Gene model 773, (NCBI) (Gm773), Mus musculus [Q3TML4]

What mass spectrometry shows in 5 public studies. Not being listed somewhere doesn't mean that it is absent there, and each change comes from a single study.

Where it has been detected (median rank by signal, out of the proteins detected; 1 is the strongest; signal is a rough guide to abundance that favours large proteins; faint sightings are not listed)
• spermatogonia  #3100 of 4600 (1 study)
• testis  #5200 of 9600 (2 studies, 4600 to 5800)

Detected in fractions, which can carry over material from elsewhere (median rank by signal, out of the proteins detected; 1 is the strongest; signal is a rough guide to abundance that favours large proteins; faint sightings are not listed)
• leptotene/zygotene spermatocytes, chromatin  #340 of 1700 (1 study)

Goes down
• postnatal day 5 vs day 2, in oocytes isolated from mouse ovaries: 3.5x (n=6)